Proteome of human iPSC-derived NGN2-induced glutamatergic neurons from neurotypical control lines (rows 1–407 of 3258)

Induced pluripotent stem cells from neurotypical donors were turned into cortical-like glutamatergic neurons by doxycycline-driven expression of the proneural transcription factor Ngn2, then matured for about a month in neurotrophin-supplemented medium conditioned on mouse astrocytes. These control neurons serve as the reference for a study of the 7q11.23 region, whose deletion causes Williams-Beuren syndrome and whose duplication causes 7q11.23 microduplication syndrome. Whole-cell proteins were measured by data-independent (SWATH) mass spectrometry.

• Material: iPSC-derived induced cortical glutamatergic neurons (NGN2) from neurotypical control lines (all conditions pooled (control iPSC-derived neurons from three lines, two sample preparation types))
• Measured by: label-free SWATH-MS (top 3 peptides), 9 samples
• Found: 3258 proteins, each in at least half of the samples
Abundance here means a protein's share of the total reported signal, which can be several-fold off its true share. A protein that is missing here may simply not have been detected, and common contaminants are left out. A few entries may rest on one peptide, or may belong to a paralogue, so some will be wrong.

gene,description,abundance (ppm)
H4C1,Histone H4,24000
INA,Alpha-internexin,11000
TUBB,Tubulin beta chain,11000
TUBB3,Tubulin beta-3 chain,8800
GAPDH,Glyceraldehyde-3-phosphate dehydrogenase,8600
DPYSL3,Dihydropyrimidinase-related protein 3,7400
DPYSL2,Dihydropyrimidinase-related protein 2,7200
P62158,,7100
CRMP1,Dihydropyrimidinase-related protein 1,6500
PRDX1,Peroxiredoxin-1,5600
MIF,Macrophage migration inhibitory factor,5500
BASP1,Brain acid soluble protein 1,5400
YWHAZ,14-3-3 protein zeta/delta,5000
ATP5F1A,"ATP synthase F(1) complex subunit alpha, mitochondrial",4900
DCX,Neuronal migration protein doublecortin,4800
HSPA8,Heat shock cognate 71 kDa protein,4500
MAP1B,Microtubule-associated protein 1B,4500
UCHL1,Ubiquitin carboxyl-terminal hydrolase isozyme L1,4400
CKB,Creatine kinase B-type,4400
STMN1,Stathmin,4300
ATP5F1B,"ATP synthase F(1) complex subunit beta, mitochondrial",4000
YWHAE,14-3-3 protein epsilon,3900
NEFM,Neurofilament medium polypeptide,3900
PRDX2,Peroxiredoxin-2,3800
PPIA,Peptidyl-prolyl cis-trans isomerase A,3800
HNRNPK,Heterogeneous nuclear ribonucleoprotein K,3700
PKM,Pyruvate kinase PKM,3700
HNRNPA2B1,Heterogeneous nuclear ribonucleoproteins A2/B1,3500
FSCN1,Fascin,3300
PSAP,Prosaposin,3200
TPI1,Triosephosphate isomerase,3000
TUBB2B,Tubulin beta-2B chain,3000
LDHB,L-lactate dehydrogenase B chain,3000
YWHAG,14-3-3 protein gamma,3000
H1-5,Histone H1.5,3000
PEBP1,Phosphatidylethanolamine-binding protein 1,3000
PAFAH1B3,Platelet-activating factor acetylhydrolase IB subunit alpha1,2800
HNRNPC,Heterogeneous nuclear ribonucleoproteins C1/C2,2700
PRDX5,"Peroxiredoxin-5, mitochondrial",2700
CFL1,Cofilin-1,2600
NEFL,Neurofilament light polypeptide,2600
GDI1,Rab GDP dissociation inhibitor alpha,2600
TUBB6,Tubulin beta-6 chain,2600
TKT,Transketolase,2600
HSP90AA1,Heat shock protein HSP 90-alpha,2500
HSPE1,"10 kDa heat shock protein, mitochondrial",2400
VIM,Vimentin,2300
MDH2,"Malate dehydrogenase, mitochondrial",2300
GAP43,Neuromodulin,2300
PFN1,Profilin-1,2300
PRPH,Peripherin,2200
ATP5MF,"ATP synthase F(0) complex subunit f, mitochondrial",2200
VDAC2,Non-selective voltage-gated ion channel VDAC2,2200
DPYSL5,Dihydropyrimidinase-related protein 5,2200
UBA1,Ubiquitin-like modifier-activating enzyme 1,2200
MARCKSL1,MARCKS-related protein,2200
GNAO1,Guanine nucleotide-binding protein G(o) subunit alpha,2100
NCAM1,Neural cell adhesion molecule 1,2000
YWHAQ,14-3-3 protein theta,2000
H1-0,Histone H1.0,2000
ENO1,Alpha-enolase,2000
RAN,GTP-binding nuclear protein Ran,2000
HNRNPD,Heterogeneous nuclear ribonucleoprotein D0,2000
POTEF,POTE ankyrin domain family member F,1900
ACOT7,Cytosolic acyl coenzyme A thioester hydrolase,1900
MAPT,Microtubule-associated protein tau,1900
PLD3,5'-3' exonuclease PLD3,1900
ALDOA,Fructose-bisphosphate aldolase A,1800
HNRNPU,Heterogeneous nuclear ribonucleoprotein U,1800
GNB1,Guanine nucleotide-binding protein G(I)/G(S)/G(T) subunit beta-1,1800
TUBB4A,Tubulin beta-4A chain,1800
JPT1,Jupiter microtubule associated homolog 1,1800
HSPA9,"Stress-70 protein, mitochondrial",1700
ILF2,Interleukin enhancer-binding factor 2,1700
DPYSL4,Dihydropyrimidinase-related protein 4,1700
MARCKS,Myristoylated alanine-rich C-kinase substrate,1700
HSPD1,"60 kDa heat shock protein, mitochondrial",1600
HSP90B1,Endoplasmin,1600
STXBP1,Syntaxin-binding protein 1,1600
PARK7,Parkinson disease protein 7,1600
DDAH2,Putative hydrolase DDAH2,1500
HNRNPA3,Heterogeneous nuclear ribonucleoprotein A3,1500
PPIB,Peptidyl-prolyl cis-trans isomerase B,1500
GNG2,Guanine nucleotide-binding protein G(I)/G(S)/G(O) subunit gamma-2,1500
CLTC,Clathrin heavy chain 1,1500
ARGLU1,Arginine and glutamate-rich protein 1,1500
NCL,Nucleolin,1500
HNRNPM,Heterogeneous nuclear ribonucleoprotein M,1500
RTN1,Reticulon-1,1500
MDH1,"Malate dehydrogenase, cytoplasmic",1500
RAB7A,Ras-related protein Rab-7a,1500
SLC25A3,Solute carrier family 25 member 3,1500
PDIA3,Protein disulfide-isomerase A3,1500
RTN4,Reticulon-4,1400
CCT3,T-complex protein 1 subunit gamma,1400
LDHA,L-lactate dehydrogenase A chain,1400
SRSF3,Serine/arginine-rich splicing factor 3,1400
PGK1,Phosphoglycerate kinase 1,1400
HSPA5,Endoplasmic reticulum chaperone BiP,1400
ILF3,Interleukin enhancer-binding factor 3,1400
ATP5PO,"ATP synthase peripheral stalk subunit OSCP, mitochondrial",1400
VCP,Transitional endoplasmic reticulum ATPase,1400
LMNB1,Lamin-B1,1300
PGD,"6-phosphogluconate dehydrogenase, decarboxylating",1300
HP1BP3,Heterochromatin protein 1-binding protein 3,1300
CS,"Citrate synthase, mitochondrial",1300
RALY,RNA-binding protein Raly,1300
CCT8,T-complex protein 1 subunit theta,1300
SRSF1,Serine/arginine-rich splicing factor 1,1300
MACROH2A1,Core histone macro-H2A.1,1300
CCT2,T-complex protein 1 subunit beta,1300
VAT1,Synaptic vesicle membrane protein VAT-1 homolog,1300
RBP1,Retinol-binding protein 1,1300
CTSD,Cathepsin D,1300
PCBP2,Poly(rC)-binding protein 2,1300
GANAB,Neutral alpha-glucosidase AB,1200
NONO,Non-POU domain-containing octamer-binding protein,1200
MAP2,Microtubule-associated protein 2,1200
DYNC1H1,Cytoplasmic dynein 1 heavy chain 1,1200
EEF2,Elongation factor 2,1200
RACK1,Small ribosomal subunit protein RACK1,1200
HSP90AB1,Heat shock protein HSP 90-beta,1200
TXN,Thioredoxin,1200
GSTP1,Glutathione S-transferase P,1200
RPS25,Small ribosomal subunit protein eS25,1200
ENO2,Gamma-enolase,1200
PRDX3,"Thioredoxin-dependent peroxide reductase, mitochondrial",1200
DBN1,Drebrin,1200
TUBB2A,Tubulin beta-2A chain,1200
RPSA,Small ribosomal subunit protein uS2,1100
RPS6,Small ribosomal subunit protein eS6,1100
YWHAB,14-3-3 protein beta/alpha,1100
CCT4,T-complex protein 1 subunit delta,1100
IDH1,Isocitrate dehydrogenase [NADP] cytoplasmic,1100
TAGLN3,Transgelin-3,1100
COTL1,Coactosin-like protein,1100
PFN2,Profilin-2,1100
GOT2,"Aspartate aminotransferase, mitochondrial",1100
HK1,Hexokinase-1,1100
RPS16,Small ribosomal subunit protein uS9,1100
PRDX6,Peroxiredoxin-6,1100
ATP5F1C,"ATP synthase F(1) complex subunit gamma, mitochondrial",1100
RPS3,Small ribosomal subunit protein uS3,1100
VDAC1,Non-selective voltage-gated ion channel VDAC1,1100
EIF4G1,Eukaryotic translation initiation factor 4 gamma 1,1100
ATP1A3,Sodium/potassium-transporting ATPase subunit alpha-3,1100
SFPQ,"Splicing factor, proline- and glutamine-rich",1100
HNRNPR,Heterogeneous nuclear ribonucleoprotein R,1100
XRCC5,X-ray repair cross-complementing protein 5,1100
CCT6A,T-complex protein 1 subunit zeta,1100
MT-CO2,Cytochrome c oxidase subunit 2,1100
ATP6V1A,V-type proton ATPase catalytic subunit A,1100
XRCC6,X-ray repair cross-complementing protein 6,1000
PGAM1,Phosphoglycerate mutase 1,1000
GDI2,Rab GDP dissociation inhibitor beta,1000
SOD1,Superoxide dismutase [Cu-Zn],1000
HNRNPA1,Heterogeneous nuclear ribonucleoprotein A1,1000
PHB1,Prohibitin 1,1000
YWHAH,14-3-3 protein eta,1000
CAP1,Adenylyl cyclase-associated protein 1,1000
RPL6,Large ribosomal subunit protein eL6,1000
RPLP2,Large ribosomal subunit protein P2,1000
TCP1,T-complex protein 1 subunit alpha,1000
FUBP1,Far upstream element-binding protein 1,1000
HNRNPH3,Heterogeneous nuclear ribonucleoprotein H3,1000
SNRPD3,Small nuclear ribonucleoprotein Sm D3,1000
RPS18,Small ribosomal subunit protein uS13,980
VAPA,Vesicle-associated membrane protein-associated protein A,980
TUFM,"Elongation factor Tu, mitochondrial",980
SRP14,Signal recognition particle 14 kDa protein,980
HNRNPL,Heterogeneous nuclear ribonucleoprotein L,970
ATP1B1,Sodium/potassium-transporting ATPase subunit beta-1,970
NPM1,Nucleophosmin,970
TBCA,Tubulin-specific chaperone A,970
PCBP1,Poly(rC)-binding protein 1,960
GPI,Glucose-6-phosphate isomerase,960
TRIM28,Transcription intermediary factor 1-beta,950
MATR3,Matrin-3,950
TUBB8,Tubulin beta-8 chain,940
RPL13,Large ribosomal subunit protein eL13,940
USP5,Ubiquitin carboxyl-terminal hydrolase 5,940
CANX,Calnexin,930
ANXA5,Annexin A5,920
SRSF7,Serine/arginine-rich splicing factor 7,920
RBMX,"RNA-binding motif protein, X chromosome",910
HSPA4,Heat shock 70 kDa protein 4,910
ALDOC,Fructose-bisphosphate aldolase C,910
DCTN2,Dynactin subunit 2,910
NIPSNAP1,Protein NipSnap homolog 1,900
DHX9,ATP-dependent RNA helicase A,900
MTHFD1,"C-1-tetrahydrofolate synthase, cytoplasmic",900
EEF1G,Elongation factor 1-gamma,900
PPP2R1A,Serine/threonine-protein phosphatase 2A 65 kDa regulatory subunit A alpha isoform,900
RPL27,Large ribosomal subunit protein eL27,890
RPL18,Large ribosomal subunit protein eL18,890
EIF4A1,Eukaryotic initiation factor 4A-I,880
ARPC4,Actin-related protein 2/3 complex subunit 4,880
CORO1C,Coronin-1C,880
SNCG,Gamma-synuclein,870
PSMA4,Proteasome subunit alpha type-4,870
CAND1,Cullin-associated NEDD8-dissociated protein 1,870
WDR1,WD repeat-containing protein 1,870
PAFAH1B2,Platelet-activating factor acetylhydrolase IB subunit alpha2,870
FUS,RNA-binding protein FUS,860
RPL31,Large ribosomal subunit protein eL31,860
ARF4,ADP-ribosylation factor 4,860
ACTR2,Actin-related protein 2,860
ACAT2,"Acetyl-CoA acetyltransferase, cytosolic",850
TPD52L2,Tumor protein D54,850
HNRNPUL2,Heterogeneous nuclear ribonucleoprotein U-like protein 2,850
RUFY3,Protein RUFY3,850
EEF1B2,Elongation factor 1-beta,840
PDIA6,Protein disulfide-isomerase A6,840
RPS8,Small ribosomal subunit protein eS8,840
TMSB4X,Thymosin beta-4,840
IDH2,"Isocitrate dehydrogenase [NADP], mitochondrial",840
DLST,"Dihydrolipoyllysine-residue succinyltransferase component of 2-oxoglutarate dehydrogenase complex, mitochondrial",830
PHB2,Prohibitin-2,830
IGF2BP1,Insulin-like growth factor 2 mRNA-binding protein 1,830
KHSRP,Far upstream element-binding protein 2,820
DHX15,ATP-dependent RNA helicase DHX15,820
STIP1,Stress-induced-phosphoprotein 1,820
NAV1,Neuron navigator 1,810
CTTN,Src substrate cortactin,810
CAPZB,F-actin-capping protein subunit beta,810
AK1,Adenylate kinase isoenzyme 1,810
CCT7,T-complex protein 1 subunit eta,800
RPS3A,Small ribosomal subunit protein eS1,800
RPL8,Large ribosomal subunit protein uL2,800
ADH5,Alcohol dehydrogenase class-3,790
HNRNPH1,Heterogeneous nuclear ribonucleoprotein H,790
NUTF2,Nuclear transport factor 2,790
RPL27A,Large ribosomal subunit protein uL15,790
ETFB,Electron transfer flavoprotein subunit beta,790
ANP32A,Acidic leucine-rich nuclear phosphoprotein 32 family member A,780
SPTAN1,"Spectrin alpha chain, non-erythrocytic 1",780
SEPTIN3,Neuronal-specific septin-3,780
SRP9,Signal recognition particle 9 kDa protein,780
DDX5,Probable ATP-dependent RNA helicase DDX5,770
VDAC3,Non-selective voltage-gated ion channel VDAC3,770
RPL4,Large ribosomal subunit protein uL4,770
ACLY,ATP-citrate synthase,770
NSF,Vesicle-fusing ATPase,770
PAFAH1B1,Platelet-activating factor acetylhydrolase IB subunit beta,760
TALDO1,Transaldolase,750
RPLP1,Large ribosomal subunit protein P1,750
RPS12,Small ribosomal subunit protein eS12,740
RPS2,Small ribosomal subunit protein uS5,740
MACROH2A2,Core histone macro-H2A.2,740
RPL22,Large ribosomal subunit protein eL22,740
FABP5,Fatty acid-binding protein 5,730
HACD3,Very-long-chain (3R)-3-hydroxyacyl-CoA dehydratase 3,730
RPS13,Small ribosomal subunit protein uS15,730
CALR,Calreticulin,730
SUB1,Activated RNA polymerase II transcriptional coactivator p15,730
RPS9,Small ribosomal subunit protein uS4,730
CYCS,Cytochrome c,730
EPB41L3,Band 4.1-like protein 3,730
PREP,Prolyl endopeptidase,730
CAPZA2,F-actin-capping protein subunit alpha-2,730
RPL12,Large ribosomal subunit protein uL11,720
SPTBN1,"Spectrin beta chain, non-erythrocytic 1",720
CKAP4,Cytoskeleton-associated protein 4,720
GNB2,Guanine nucleotide-binding protein G(I)/G(S)/G(T) subunit beta-2,710
ALDH7A1,Alpha-aminoadipic semialdehyde dehydrogenase,710
AKR1B1,Aldo-keto reductase family 1 member B1,710
L1CAM,Neural cell adhesion molecule L1,710
FKBP1A,Peptidyl-prolyl cis-trans isomerase FKBP1A,710
DDX17,Probable ATP-dependent RNA helicase DDX17,700
HNRNPDL,Heterogeneous nuclear ribonucleoprotein D-like,700
ACO2,"Aconitate hydratase, mitochondrial",700
COX4I1,"Cytochrome c oxidase subunit 4 isoform 1, mitochondrial",700
MAP4,Microtubule-associated protein 4,700
PSMC4,26S proteasome regulatory subunit 6B,700
RPL10A,Large ribosomal subunit protein uL1,700
RPS20,Small ribosomal subunit protein uS10,700
RPL5,Large ribosomal subunit protein uL18,690
LMNB2,Lamin-B2,690
KIF5C,Kinesin heavy chain isoform 5C,690
RPL14,Large ribosomal subunit protein eL14,690
NPEPPS,Puromycin-sensitive aminopeptidase,690
ARPC3,Actin-related protein 2/3 complex subunit 3,690
MAPRE1,Microtubule-associated protein RP/EB family member 1,690
PSMA3,Proteasome subunit alpha type-3,690
FASN,Fatty acid synthase,680
ATP6V1E1,V-type proton ATPase subunit E 1,680
RPS7,Small ribosomal subunit protein eS7,680
RPS10,Small ribosomal subunit protein eS10,680
TOP2A,DNA topoisomerase 2-alpha,680
GLOD4,Glyoxalase domain-containing protein 4,680
HINT1,Adenosine 5'-monophosphoramidase HINT1,670
NNT,"NAD(P) transhydrogenase, mitochondrial",670
SH3BGRL3,SH3 domain-binding glutamic acid-rich-like protein 3,670
DDX1,ATP-dependent RNA helicase DDX1,670
RAD23B,UV excision repair protein RAD23 homolog B,670
PYGB,"Glycogen phosphorylase, brain form",670
PSMB1,Proteasome subunit beta type-1,670
RTN3,Reticulon-3,670
CAPZA1,F-actin-capping protein subunit alpha-1,660
RPL30,Large ribosomal subunit protein eL30,660
PRKRA,Interferon-inducible double-stranded RNA-dependent protein kinase activator A,660
AHCY,Adenosylhomocysteinase,660
PALM,Paralemmin-1,660
PSMA6,Proteasome subunit alpha type-6,660
PSMA1,Proteasome subunit alpha type-1,660
ACTR3,Actin-related protein 3,660
MAPRE2,Microtubule-associated protein RP/EB family member 2,650
RPS28,Small ribosomal subunit protein eS28,650
AP2B1,AP-2 complex subunit beta,650
GPM6A,Neuronal membrane glycoprotein M6-a,640
HSD17B10,3-hydroxyacyl-CoA dehydrogenase type-2,640
SCRN1,Secernin-1,640
RPL11,Large ribosomal subunit protein uL5,640
ERP29,Endoplasmic reticulum resident protein 29,640
LUC7L2,Putative RNA-binding protein Luc7-like 2,640
GLO1,Lactoylglutathione lyase,640
EEF1A2,Elongation factor 1-alpha 2,630
ATP5PD,"ATP synthase peripheral stalk subunit d, mitochondrial",630
PSMA5,Proteasome subunit alpha type-5,630
PSMB6,Proteasome subunit beta type-6,630
RPL7,Large ribosomal subunit protein uL30,630
FKBP3,Peptidyl-prolyl cis-trans isomerase FKBP3,630
IMMT,MICOS complex subunit MIC60,630
CTSB,Cathepsin B,630
VPS35,Vacuolar protein sorting-associated protein 35,630
RPS15A,Small ribosomal subunit protein uS8,630
SYNCRIP,Heterogeneous nuclear ribonucleoprotein Q,630
ADD2,Beta-adducin,620
PRKCSH,Glucosidase 2 subunit beta,620
CIRBP,Cold-inducible RNA-binding protein,620
CNDP2,Cytosolic non-specific dipeptidase,620
ARPC1A,Actin-related protein 2/3 complex subunit 1A,620
RPL7A,Large ribosomal subunit protein eL8,620
ELAVL1,ELAV-like protein 1,620
PIGN,GPI ethanolamine phosphate transferase 1,620
MYH9,Myosin-9,610
DSTN,Destrin,610
ALDH2,"Aldehyde dehydrogenase, mitochondrial",610
PSMC2,26S proteasome regulatory subunit 7,610
RPL34,Large ribosomal subunit protein eL34,610
ECHS1,"Enoyl-CoA hydratase, mitochondrial",610
H1-10,Histone H1.10,610
SLC25A5,ADP/ATP translocase 2,610
IRGQ,Immunity-related GTPase family Q protein,610
HSDL1,Inactive hydroxysteroid dehydrogenase-like protein 1,610
PFKM,"ATP-dependent 6-phosphofructokinase, muscle type",610
HDGFL3,Hepatoma-derived growth factor-related protein 3,610
PRKDC,DNA-dependent protein kinase catalytic subunit,610
SNRPD2,Small nuclear ribonucleoprotein Sm D2,610
EIF4A3,Eukaryotic initiation factor 4A-III,610
SARS1,"Serine--tRNA ligase, cytoplasmic",610
PSMB2,Proteasome subunit beta type-2,610
DCLK1,Serine/threonine-protein kinase DCLK1,600
RAB14,Ras-related protein Rab-14,600
ATP6V1B2,"V-type proton ATPase subunit B, brain isoform",600
SHMT2,"Serine hydroxymethyltransferase, mitochondrial",600
TXNL1,Thioredoxin-like protein 1,600
TPM3,Tropomyosin alpha-3 chain,600
SCARB2,Lysosome membrane protein 2,600
KPNB1,Importin subunit beta-1,600
RPS14,Small ribosomal subunit protein uS11,590
ACTR1A,Alpha-centractin,590
ACP1,Low molecular weight phosphotyrosine protein phosphatase,590
RPL23A,Large ribosomal subunit protein uL23,590
MAPRE3,Microtubule-associated protein RP/EB family member 3,590
CLTA,Clathrin light chain A,590
TBCB,Tubulin-folding cofactor B,590
PTMS,Parathymosin,590
DYNC1LI1,Cytoplasmic dynein 1 light intermediate chain 1,580
HMGB3,High mobility group protein B3,580
ETFA,"Electron transfer flavoprotein subunit alpha, mitochondrial",580
PSMC3,26S proteasome regulatory subunit 6A,580
CCAR2,Cell cycle and apoptosis regulator protein 2,580
PDHB,"Pyruvate dehydrogenase E1 component subunit beta, mitochondrial",580
ATXN2L,Ataxin-2-like protein,570
CCT5,T-complex protein 1 subunit epsilon,570
ATP5PB,"ATP synthase peripheral stalk subunit b, mitochondrial",570
MYEF2,Myelin expression factor 2,570
EEF1D,Elongation factor 1-delta,570
ARPC2,Actin-related protein 2/3 complex subunit 2,570
RPN1,Dolichyl-diphosphooligosaccharide--protein glycosyltransferase subunit 1,570
TUBA4A,Tubulin alpha-4A chain,570
PDHA1,"Pyruvate dehydrogenase E1 component subunit alpha, somatic form, mitochondrial",570
ATP5MG,"ATP synthase F(0) complex subunit g, mitochondrial",570
RPL23,Large ribosomal subunit protein uL14,570
COX7A2,"Cytochrome c oxidase subunit 7A2, mitochondrial",570
PSIP1,PC4 and SFRS1-interacting protein,570
PA2G4,Proliferation-associated protein 2G4,560
PCMT1,Protein-L-isoaspartate(D-aspartate) O-methyltransferase,560
MYL6,Myosin light polypeptide 6,560
UBE2N,Ubiquitin-conjugating enzyme E2 N,560
NDUFS3,"NADH dehydrogenase [ubiquinone] iron-sulfur protein 3, mitochondrial",560
TUBB4B,Tubulin beta-4B chain,560
NME1,Nucleoside diphosphate kinase A,560
RUVBL2,RuvB-like 2,560
FABP3,"Fatty acid-binding protein, heart",560
EIF4A2,Eukaryotic initiation factor 4A-II,560
RPS19,Small ribosomal subunit protein eS19,550
COX5A,"Cytochrome c oxidase subunit 5A, mitochondrial",550
OLA1,Obg-like ATPase 1,550
KHDRBS1,"KH domain-containing, RNA-binding, signal transduction-associated protein 1",550
AARS1,"Alanine--tRNA ligase, cytoplasmic",550
LRRC47,Leucine-rich repeat-containing protein 47,550
MYH10,Myosin-10,550
STX1B,Syntaxin-1B,550
PRKAR2A,cAMP-dependent protein kinase type II-alpha regulatory subunit,550
SEPTIN7,Septin-7,550

The most abundant proteins are largely those of young neurons: alpha-internexin, neuron-specific beta-III tubulin, doublecortin, stathmin, the CRMP family (DPYSL2, DPYSL3, CRMP1) and the neurofilaments NEFM and NEFL. Doublecortin and stathmin together point to neurons that are still fairly immature. Vimentin is also detected, at a lower level. The nine samples come from only three control lines, one per donor, prepared in two ways, so they are repeated measures rather than nine independent individuals.